**Effect of 20 g/L glucose on the soluble proteome of soil Amycolatopsis sp. BX17 (rows 1–313 of 626)**

Amycolatopsis sp. BX17, a soil actinobacterium from a milpa agroecosystem, antagonizes the fungal plant pathogen Fusarium graminearum, and its secreted metabolites inhibit the fungus more strongly when the strain is grown without glucose. Cultures were grown for 72 h in medium with 20 g/L glucose or with none, and soluble intracellular proteins were compared by label-free mass spectrometry. Proteins were identified against the reference proteome of the related species Amycolatopsis azurea.

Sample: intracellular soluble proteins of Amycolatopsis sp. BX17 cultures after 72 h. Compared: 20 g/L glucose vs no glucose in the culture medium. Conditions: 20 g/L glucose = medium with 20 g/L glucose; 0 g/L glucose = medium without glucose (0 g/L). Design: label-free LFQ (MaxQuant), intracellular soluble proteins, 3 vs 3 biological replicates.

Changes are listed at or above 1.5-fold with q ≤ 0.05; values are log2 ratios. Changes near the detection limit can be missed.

Of 1246 proteins compared, 336 were higher and 290 lower in “20 g/L glucose” than in “0 g/L glucose”.

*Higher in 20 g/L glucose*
gene_name,name,log2_ratio,same_direction_in
C791_8622,Sugar uptake ABC transporter sugar-binding protein,+5.5,3/3
C791_6606,D-xylose transport ATP-binding protein XylG,+5.2,3/3
C791_2265,"Glycosyl transferase, family 2",+4.8,2/2
C791_2859,Periplasmic amino acid-binding protein,+4.7,3/3
C791_6607,"Ribose ABC transport system, permease protein RbsC",+4.6,3/3
C791_3974,Translation elongation factor G-related protein,+4.4,3/3
C791_1870,Epi-inositol hydrolase,+4.2,3/3
C791_6605,"Xylose ABC transporter, periplasmic xylose-binding protein XylF",+4.1,3/3
C791_3970,D-aminopeptidase,+4.0,3/3
C791_0296,Formyltransferase,+4.0,3/3
C791_4140,LPXTG-motif cell wall anchor protein,+3.8,3/3
C791_3478,"Mlc, transcriptional repressor of MalT protein",+3.7,3/3
C791_2384,Periplasmic oligopeptide-binding protein OppA,+3.5,3/3
C791_3266,"PTS system, N-acetylglucosamine-specific IIB component protein",+3.5,3/3
C791_3809,N-carbamoylputrescine amidase,+3.4,3/3
C791_0857,"ABC-type Fe3+-siderophore transport system, ATPase component",+3.4,3/3
C791_0361,Mesaconyl-CoA hydratase,+3.3,3/3
C791_1623,Proteinase,+3.3,3/3
prfB,Peptide chain release factor 2,+3.3,3/3
C791_8331,ESAT-6-like protein,+3.2,3/3
C791_8344,WXG100 family type VII secretion target,+3.0,2/2
C791_7036,3-methylmercaptopropionyl-CoA dehydrogenase (DmdC),+3.0,3/3
C791_1613,ESX secretion-associated protein EspG,+3.0,3/3
C791_8585,"ABC Fe(3+) transporter, substrate binding component",+3.0,3/3
C791_6894,Ribonucleoside-diphosphate reductase,+2.9,3/3
C791_4721,Pyruvate carboxylase,+2.9,3/3
C791_7569,Glycerophosphoryl diester phosphodiesterase,+2.9,3/3
argH,Argininosuccinate lyase,+2.9,3/3
C791_5376,Patatin,+2.7,3/3
C791_8321,Putative membrane potein,+2.7,3/3
C791_1192,Uncharacterized protein,+2.7,3/3
C791_6134,Myo-inositol 2-dehydrogenase,+2.6,3/3
pgk,Phosphoglycerate kinase,+2.6,3/3
C791_6763,Putative peptidase,+2.4,3/3
C791_6353,Putative acetyltransferase,+2.4,3/3
C791_7550,DUF3151 domain-containing protein,+2.3,3/3
C791_6133,Asparagine synthetase,+2.3,3/3
C791_3939,CHAD domain containing protein,+2.3,3/3
ectC,L-ectoine synthase,+2.3,3/3
purK,N5-carboxyaminoimidazole ribonucleotide synthase,+2.3,3/3
C791_3065,ABC transporter,+2.3,3/3
C791_6149,UDP-glucose 4-epimerase,+2.3,3/3
C791_3764,Threonine synthase,+2.2,3/3
fumC,Fumarate hydratase class II,+2.2,3/3
C791_7477,YtxH domain-containing protein,+2.2,3/3
argC,N-acetyl-gamma-glutamyl-phosphate reductase,+2.2,3/3
C791_0440,Putative benzaldehyde dehydrogenase oxidoreductase protein,+2.2,3/3
C791_3039,Threonine synthase,+2.2,3/3
C791_1180,Glycerol-3-phosphate ABC transporter,+2.1,3/3
argG,Argininosuccinate synthase,+2.1,3/3
C791_0095,Putative integral membrane protein,+2.1,3/3
C791_5313,Flagellar basal body-associated protein FliL,+2.1,3/3
C791_1551,MBL fold metallo-hydrolase,+2.1,2/2
C791_6690,Inosine-5-monophosphate dehydrogenase,+2.1,3/3
C791_4765,Putative transmembrane protein,+2.1,3/3
menB,"1,4-dihydroxy-2-naphthoyl-CoA synthase",+2.1,3/3
C791_0517,Fatty acid desaturase,+2.0,3/3
hflX,GTPase HflX,+2.0,3/3
C791_8353,"Sialic acid utilization regulator, RpiR family",+2.0,3/3
C791_5474,D-3-phosphoglycerate dehydrogenase,+2.0,3/3
C791_6130,Glycosyltransferase,+2.0,3/3
C791_0559,Beta-lactamase-like protein,+2.0,3/3
C791_0732,Myo-inositol 2-dehydrogenase,+2.0,3/3
C791_6395,Inner membrane protein YqiK,+2.0,3/3
C791_8327,FtsK/SpoIIIE family protein,+2.0,3/3
C791_7658,Phosphate-binding protein PstS,+2.0,3/3
C791_1633,MoxR-like ATPase,+1.9,3/3
C791_8319,Type VII secretion protein EccE,+1.9,3/3
C791_2980,Uncharacterized protein,+1.9,3/3
C791_7104,Glyoxalase family protein,+1.9,3/3
C791_5102,LacI-family transcriptional regulator,+1.9,3/3
C791_0200,Kanamycin biosynthetic protein,+1.9,3/3
C791_8434,DUF6802 domain-containing protein,+1.9,3/3
C791_2975,Putative sodium-dependent galactose transporter,+1.8,3/3
C791_6556,Alpha/beta hydrolase,+1.8,3/3
C791_2101,Iron-sulfur cluster carrier protein,+1.8,3/3
C791_1408,Putative cytochrome P450 hydroxylase,+1.8,3/3
pfp,Pyrophosphate--fructose 6-phosphate 1-phosphotransferase,+1.7,3/3
C791_6599,DUF3039 domain-containing protein,+1.7,3/3
C791_0539,Inosine-uridine preferring nucleoside hydrolase,+1.7,3/3
C791_2234,DUF6973 domain-containing protein,+1.7,3/3
C791_2348,Rrf2-linked NADH-flavin reductase,+1.7,3/3
C791_3569,Uncharacterized protein,+1.7,3/3
add,Adenosine deaminase,+1.7,3/3
C791_3480,"Ribose ABC transport system, ATP-binding protein RbsA",+1.7,3/3
C791_8398,Arsenical pump-driving ATPase,+1.6,3/3
xylA,Xylose isomerase,+1.6,3/3
nhaA,Na(+)/H(+) antiporter NhaA,+1.6,3/3
C791_4257,Periplasmic oligopeptide-binding protein OppA,+1.6,3/3
C791_0324,Ubiquinone biosynthesis monooxygenase UbiB,+1.6,3/3
C791_2671,Putative ATP/GTP-binding protein,+1.6,3/3
dxr,1-deoxy-D-xylulose 5-phosphate reductoisomerase,+1.5,2/2
C791_2676,ABC-type nitrate/sulfonate/bicarbonate transport systems-like protein,+1.5,3/3
C791_3935,Lipid A export ATP-binding/permease protein MsbA,+1.5,2/2
C791_4082,"Branched-chain amino acid ABC transporter, amino acid-binding protein",+1.5,3/3
C791_3114,Amidase,+1.5,3/3
C791_2150,Lactate transferase,+1.5,3/3
C791_3776,Alcohol dehydrogenase,+1.5,3/3
C791_0335,Glutamine synthetase,+1.5,3/3
C791_7400,Bifunctional deaminase-reductase domain protein,+1.5,3/3
C791_4860,"Fructose ABC transporter, ATP-binding component FrcA",+1.5,3/3
C791_6625,Polyphosphate glucokinase,+1.5,3/3
C791_1946,Antitoxin,+1.5,3/3
fmt,Methionyl-tRNA formyltransferase,+1.5,3/3
C791_3524,MoxR-like ATPase,+1.4,3/3
C791_3120,Tartrate dehydrogenase,+1.4,3/3
C791_8330,ESAT-6-like protein,+1.4,3/3
C791_7296,Uncharacterized protein,+1.4,3/3
C791_8252,Long-chain-fatty-acid--CoA ligase,+1.4,3/3
C791_7312,Putative helicase,+1.4,3/3
C791_5387,Serine/threonine-protein kinase PknA,+1.4,2/2
C791_8454,Putative chloride peroxidase,+1.4,2/2
C791_1309,Aldehyde dehydrogenase,+1.4,3/3
C791_1596,FHA domain-containing protein,+1.4,3/3
C791_6854,Cysteine desulfurase,+1.4,3/3
C791_1659,"Magnesium chelatase, subunit ChlI",+1.4,3/3
C791_2165,"Glycosyl transferase, family 2",+1.4,3/3
pgl,6-phosphogluconolactonase,+1.3,3/3
C791_6135,Heparinase,+1.3,3/3
C791_6962,Glyceraldehyde-3-phosphate dehydrogenase,+1.3,3/3
C791_1788,RNaseHII protein,+1.3,3/3
C791_3142,Enoyl-CoA hydratase,+1.3,3/3
C791_3768,Putative glyoxylase,+1.3,3/3
C791_8226,Peptidase M20 domain-containing protein 2,+1.3,3/3

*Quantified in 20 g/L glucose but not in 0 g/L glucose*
gene,protein,replicates_detected
C791_8625,Alpha-glucosidase,3/3
C791_2008,Peptidase,3/3
C791_6733,4-Hydroxy-2-oxoglutarate aldolase,3/3
C791_4684,Iron complex transporter substrate-binding protein,3/3
C791_0405,Siderophore-interacting protein,3/3
C791_6146,Dolichol-phosphate mannosyltransferase,3/3
C791_5168,Putative secreted sugar binding protein,3/3
C791_6411,Epoxide hydrolase,3/3
C791_8451,Lipoprotein,3/3
C791_3807,"N5,N10-methylenetetrahydromethanopterin reductase-related protein",3/3
C791_2012,Glutamate synthase,3/3
C791_3492,Sugar phosphate isomerase/epimerase,3/3
C791_0143,Streptogrisin-C,3/3
C791_0186,Carboxypeptidase regulatory-like domain-containing protein,3/3
C791_8591,"2,3-dihydro-2,3-dihydroxybenzoate dehydrogenase",3/3
C791_7731,Dynein regulation protein LC7,3/3
C791_2654,Periplasmic molybdenum-binding protein ModA,3/3
C791_8589,"2,3-dihydroxybenzoate-AMP ligase",3/3
C791_6129,GDP-mannose 6-dehydrogenase,3/3
C791_2235,Uncharacterized protein,3/3
C791_1867,Inositol transport system ATP-binding protein,3/3
C791_3024,Sua5 YciO YrdC YwlC family protein,3/3
C791_2618,Heme oxygenase,3/3
C791_0449,Flavin-containing monooxygenase,3/3
hmuV,Hemin import ATP-binding protein HmuV,3/3
mscL,Large-conductance mechanosensitive channel,3/3
C791_2655,Molybdate-binding domain of ModE,3/3
C791_4031,DNA helicase,3/3
C791_0107,Putative acyl-CoA dehydrogenase,3/3
C791_2916,TIGR04222 domain-containing membrane protein,3/3
C791_2011,Glutamate synthase,3/3
C791_5118,"2-oxo-hepta-3-ene-1,7-dioic acid hydratase",3/3
C791_8135,Organic hydroperoxide resistance transcriptional regulator,3/3
C791_2902,Urea carboxylase-related aminomethyltransferase,3/3
C791_6404,"Ferric hydroxamate ABC transporter, periplasmic substrate binding protein FhuD",3/3
C791_2332,"ABC-type multidrug transport system, ATPase component",3/3
C791_6132,Exopolysaccharide biosynthesis protein,3/3
C791_5348,"Transcriptional regulator, SARP family",3/3
C791_2255,Putative two-component system sensor kinase,3/3
C791_4970,Cupin type-1 domain-containing protein,3/3
C791_5171,Beta-glucosidase,3/3
C791_8621,Putative LacI-family transcriptional regulatory protein,3/3
C791_2103,HtrA protease/chaperone protein,3/3
C791_3467,Cyclic nucleotide-binding domain (CNMP-BD) protein,3/3
C791_0591,DinB family protein,3/3
C791_8581,Long-chain-fatty-acid--CoA ligase,3/3
C791_2622,"Heme ABC transporter, permease protein HmuU",3/3
C791_3063,ATP-grasp domain-containing protein,3/3
C791_0133,Short-chain dehydrogenase/reductase SDR,3/3
C791_8422,Putative ABC transporter ATP-binding subunit,3/3
C791_3802,Iron utilization protein,3/3
C791_6150,PIG-L family deacetylase,3/3
C791_2697,Cytoplasmic protein,3/3
C791_2930,Uncharacterized protein,3/3
hrcA,Heat-inducible transcription repressor HrcA,3/3
C791_1686,Uncharacterized protein,3/3

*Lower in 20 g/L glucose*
gene,protein_name,log2_ratio,same_direction_in
egtD,Histidine N-alpha-methyltransferase,-4.6,2/2
C791_1671,Methylated-DNA--protein-cysteine methyltransferase,-4.5,3/3
C791_0883,3-oxoadipate CoA-transferase subunit B,-4.3,2/2
C791_4739,Luciferase,-4.1,2/2
C791_6588,Fumarate hydratase class I,-4.0,3/3
C791_2924,ATP-dependent DNA ligase,-3.9,3/3
C791_6023,Heparin-binding hemagglutinin,-3.9,3/3
C791_3218,Putative Dimethylglycine oxidase,-3.6,3/3
gcvP,Glycine dehydrogenase (decarboxylating),-3.6,3/3
C791_3309,Methylated-DNA--protein-cysteine methyltransferase,-3.6,2/2
C791_6092,NADH-ubiquinone oxidoreductase chain E,-3.5,2/2
C791_2951,Ornithine aminotransferase,-3.5,3/3
C791_6100,NADH-ubiquinone oxidoreductase chain L,-3.4,2/2
C791_2506,Sialic acid transporter (Permease) NanT,-3.3,2/2
C791_7945,Alpha/beta hydrolase-3,-3.3,3/3
C791_5832,Citrate synthase,-3.3,3/3
C791_2887,Acetohydroxy acid synthase,-3.1,3/3
C791_6843,L-lactate dehydrogenase,-3.1,2/2
C791_6438,Threonine dehydrogenase,-3.1,2/2
psd,Phosphatidylserine decarboxylase proenzyme,-3.0,3/3
C791_5398,Uncharacterized protein,-2.9,3/3
C791_2505,"Transcriptional regulator, GntR family",-2.9,3/3
C791_6093,NADH-quinone oxidoreductase subunit F,-2.8,3/3
C791_0692,ESX secretion-associated protein EspG,-2.8,2/2
C791_0010,Ferritin,-2.8,3/3
C791_0570,Gamma-aminobutyrate alpha-ketoglutarate aminotransferase,-2.8,3/3
C791_5752,"Threonine dehydratase, catabolic",-2.7,3/3
C791_3153,Methylcrotonyl-CoA carboxylase biotin-containing subunit,-2.7,3/3
hutU,Urocanate hydratase,-2.7,3/3
C791_5607,3-oxoacyl-[acyl-carrier protein] reductase,-2.6,3/3
C791_0561,4-hydroxyphenylpyruvate dioxygenase,-2.6,3/3
C791_2320,Acetyl-coenzyme A synthetase,-2.5,3/3
C791_2516,Histone acetyltransferase HPA2,-2.5,3/3
C791_3635,NAD-specific glutamate dehydrogenase,-2.5,3/3
C791_5606,Long-chain-fatty-acid--CoA ligase,-2.5,3/3
apt,Adenine phosphoribosyltransferase,-2.4,3/3
C791_1670,"HAD-superfamily hydrolase subfamily IA, variant 3",-2.4,3/3
C791_5649,Putative cytochrome P450 hydroxylase,-2.4,3/3
C791_7520,Excinuclease ABC subunit A like protein,-2.4,3/3
C791_6644,1-acyl-sn-glycerol-3-phosphate acyltransferase,-2.4,2/2
C791_3154,Methylcrotonyl-CoA carboxylase carboxyl transferase subunit,-2.4,3/3
C791_6901,GGDEF domain-containing protein,-2.4,3/3
C791_2518,Enoyl-CoA hydratase,-2.4,3/3
C791_4679,Dihydrolipoamide acetyltransferase component of pyruvate dehydrogenase complex,-2.3,3/3
C791_2570,Histidine kinase,-2.3,3/3
C791_2517,Amidohydrolase 3 domain-containing protein,-2.2,3/3
C791_2972,Phosphoenolpyruvate-dihydroxyacetone phosphotransferase,-2.2,3/3
C791_6857,"Hydrolase, CocE/NonD family",-2.2,3/3
C791_2642,Cold shock protein CspC,-2.1,3/3
C791_5830,2-methylcitrate dehydratase,-2.1,3/3
C791_3219,Glycine/D-amino acid oxidase,-2.1,3/3
C791_3933,Signal transduction histidine kinase,-2.1,3/3
C791_1003,TPR-repeat-containing protein,-2.1,3/3
C791_2573,ATP-binding protein,-2.1,3/3
pat,Putative phenylalanine aminotransferase,-2.0,3/3
C791_8375,Di-/tripeptide transporter,-2.0,3/3
C791_2886,4-aminobutyraldehyde dehydrogenase,-2.0,3/3
nuoC,NADH-quinone oxidoreductase subunit C,-2.0,3/3
C791_7643,Folate-dependent protein,-2.0,2/2
C791_6484,Putative two-component system response regulator,-2.0,3/3
C791_2501,Putative acyl-CoA dehydrogenase,-2.0,3/3
C791_1117,Alcohol dehydrogenase,-1.9,2/2
C791_3152,Isovaleryl-CoA dehydrogenase,-1.9,3/3
C791_3780,Methylglutaconyl-CoA hydratase,-1.9,3/3
nuoN,NADH-quinone oxidoreductase subunit N,-1.9,3/3
C791_0901,Carbon monoxide dehydrogenase large chain,-1.9,3/3
C791_1561,"N5,N10-methylenetetrahydromethanopterin reductase",-1.8,3/3
pyrB,Aspartate carbamoyltransferase,-1.8,3/3
C791_3095,Omega-amino acid--pyruvate aminotransferase,-1.8,3/3
C791_3673,Oxidoreductase of aldo/keto reductase,-1.8,3/3
C791_0902,Carbon monoxide dehydrogenase medium chain,-1.8,3/3
C791_4681,Pyruvate dehydrogenase E1 component alpha subunit,-1.8,3/3
C791_2363,PpiC domain-containing protein,-1.8,3/3
C791_6019,Transcription factor zinc-finger domain-containing protein,-1.8,2/2
C791_7363,Cytochrome c oxidase subunit 1,-1.8,3/3
rplU,50S ribosomal protein L21,-1.8,3/3
pckG,Phosphoenolpyruvate carboxykinase,-1.8,3/3
C791_0013,Pyridoxine 5-phosphate oxidase,-1.8,2/2
C791_2519,Long-chain-fatty-acid--CoA ligase,-1.7,3/3
C791_4680,Pyruvate dehydrogenase E1 component beta subunit,-1.7,3/3
C791_5608,Enoyl-CoA hydratase,-1.7,3/3
C791_0442,Glycerol uptake facilitator protein,-1.7,3/3
nuoD,NADH-quinone oxidoreductase subunit D,-1.7,3/3
C791_6463,DNA topoisomerase (ATP-hydrolyzing),-1.7,2/2
glyA,Serine hydroxymethyltransferase,-1.7,3/3
C791_6094,NADH-quinone oxidoreductase,-1.7,3/3
C791_0884,3-ketoacyl-CoA thiolase,-1.7,3/3
C791_1813,Allantoinase,-1.6,3/3
msrA,Peptide methionine sulfoxide reductase MsrA,-1.6,3/3
C791_3475,Putative carboxyvinyl-carboxyphosphonate phosphorylmutase,-1.6,3/3
C791_5601,Leucine dehydrogenase,-1.6,3/3
C791_4387,Pyrroline-5-carboxylate reductase,-1.6,3/3
C791_2728,"Phage shock protein A (IM30), suppresses sigma54-dependent transcription",-1.6,3/3
C791_1497,Integral membrane protein MviN,-1.6,3/3
purQ,Phosphoribosylformylglycinamidine synthase subunit PurQ,-1.6,3/3
ilvD,Dihydroxy-acid dehydratase,-1.6,3/3
C791_7948,Ferroxidase,-1.6,3/3
C791_0968,Thioredoxin-like fold domain-containing protein,-1.6,3/3
C791_8212,3-ketoacyl-CoA thiolase,-1.6,3/3
C791_0204,S-adenosyl methyltransferase,-1.6,3/3
lgt,Phosphatidylglycerol--prolipoprotein diacylglyceryl transferase,-1.5,3/3
C791_2260,Heat shock protein HtrA,-1.5,3/3
uvrB,UvrABC system protein B,-1.5,3/3
C791_2571,Dynein regulation protein LC7,-1.5,3/3
C791_7946,NADPH-dependent FMN reductase family protein,-1.5,3/3
C791_0569,Aldehyde dehydrogenase,-1.5,3/3
C791_1993,Putative cell division protein,-1.5,3/3
C791_6714,ATPase involved in DNA repair,-1.5,3/3
nuoB,NADH-quinone oxidoreductase subunit B,-1.5,3/3
nuoI,NADH-quinone oxidoreductase subunit I,-1.5,3/3
C791_7639,DUF3073 domain-containing protein,-1.5,3/3
C791_6429,Long-chain-fatty-acid--CoA ligase,-1.5,3/3
C791_2763,Putative hydroxylase,-1.5,3/3
C791_5582,Proline iminopeptidase,-1.4,3/3
C791_3957,Preprotein translocase subunit YajC,-1.4,3/3
C791_6015,Aspartate aminotransferase,-1.4,3/3
C791_3932,Dynein regulation protein LC7,-1.4,3/3
C791_1538,Uncharacterized protein,-1.4,3/3
C791_2953,Peptidase,-1.4,3/3
trpC,Indole-3-glycerol phosphate synthase,-1.4,3/3
C791_2341,"ABC transporter, ATP-binding protein",-1.4,2/2
kynA,"Tryptophan 2,3-dioxygenase",-1.4,3/3
C791_7943,Catalase,-1.4,3/3
C791_3676,Amidohydrolase,-1.4,3/3
C791_1093,Cyclase,-1.4,2/2

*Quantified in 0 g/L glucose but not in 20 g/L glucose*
gene,protein,replicates_detected
nadA,Quinolinate synthase A,3/3
C791_1568,DUF899 domain-containing protein,3/3
C791_5524,HNH nuclease domain-containing protein,3/3
C791_0882,3-oxoadipate CoA-transferase subunit A,3/3
C791_7939,Protein RtcB,3/3
C791_0220,Cytosine deaminase,3/3
C791_5310,Uncharacterized protein,3/3
C791_5251,Dihydrolipoamide acetyltransferase component of pyruvate dehydrogenase complex,3/3

In glucose medium, sugar uptake and use proteins rise strongly, including ABC transporter sugar-binding proteins, the xylose/ribose ABC transporter components XylG and RbsC, and an alpha-glucosidase that was only detected with glucose. Without glucose, many amino acid catabolic enzymes are higher, such as glycine dehydrogenase, urocanate hydratase, threonine dehydratase, leucine dehydrogenase and ornithine aminotransferase. Several respiratory complex I subunits are also higher without glucose. The pattern is consistent with catabolite repression of alternative carbon use. Because the media differ in their main carbon source, the changes may also reflect differences in growth phase and metabolic state at 72 h, not glucose signalling alone.